E3 ubiquitin-protein ligase makorin-2 (Mkrn2), Rattus norvegicus

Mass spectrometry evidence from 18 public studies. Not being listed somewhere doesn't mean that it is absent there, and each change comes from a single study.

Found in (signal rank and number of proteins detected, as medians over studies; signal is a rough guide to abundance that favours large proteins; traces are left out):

* INS-1E cells: #770 of 10000 (1 study)
* spinal cord: #1600 of 6700 (2 studies, 1100 to 2000)
* cardiomyocytes: #2600 of 5500 (1 study)
* frontal cortex: #2800 of 4800 (1 study)
* heart: #3400 of 6400 (3 studies, 2700 to 4100)
* hippocampus: #4500 of 8000 (3 studies, 3800 to 4900)
* kidney: #4500 of 7600 (2 studies, 4200 to 4800)
* neurointermediate lobe of pituitary: #4400 of 7400 (2 studies, 3600 to 5300)
* heart primordium: #4900 of 7200 (1 study)

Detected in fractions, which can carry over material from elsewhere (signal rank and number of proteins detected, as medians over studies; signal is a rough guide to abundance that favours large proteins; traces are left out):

* INS-1E cells, cytoplasm: #810 of 6800 (1 study)
* INS-1E cells, nucleus: #1100 of 9300 (1 study)
* INS-1E cells, membranes: #1400 of 9300 (1 study)

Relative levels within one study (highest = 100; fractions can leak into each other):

* fractions of INS-1E cells: cytoplasm 100, nucleus 85, whole 81, membranes 34

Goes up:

* 3 days of differentiation vs undifferentiated myoblasts, in membrane-enriched fraction of rat L6 myoblast cell line differentiated into myotubes: 1.5-fold (n=3)
* 7-day myotubes vs undifferentiated myoblasts, in membrane-enriched fraction of rat L6 myoblast cell line differentiated into myotubes: 1.6-fold (n=3)

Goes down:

* Tbx18 transduction vs GFP transduction, in neonatal rat ventricular myocytes in culture: 1.3-fold (n=5)

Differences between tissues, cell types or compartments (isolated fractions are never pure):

* membrane fraction vs total lysate, in Rattus norvegicus INS-1E cells: 2.7-fold lower (n=3)

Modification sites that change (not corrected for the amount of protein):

* S366 phosphorylation (Q5XI23): thapsigargin vs untreated, in differentiated rat L6 myotubes: 6.2-fold higher (n=4)